== At5g51130 (Probable RNA methyltransferase At5g51130), Arabidopsis thaliana ==

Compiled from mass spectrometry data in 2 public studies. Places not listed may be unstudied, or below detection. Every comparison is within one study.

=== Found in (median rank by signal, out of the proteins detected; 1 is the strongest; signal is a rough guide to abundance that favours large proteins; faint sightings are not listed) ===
  seed: no. 4800 of 7800 (1 study)

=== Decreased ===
  nitrogen starvation vs control with nitrogen, in atg7 knockout [Arabidopsis thaliana plants]: 2.1-fold (n=4)
  nitrogen starvation vs control with nitrogen, in atg8 nine-gene mutant [Arabidopsis thaliana plants]: 2.5-fold (n=4)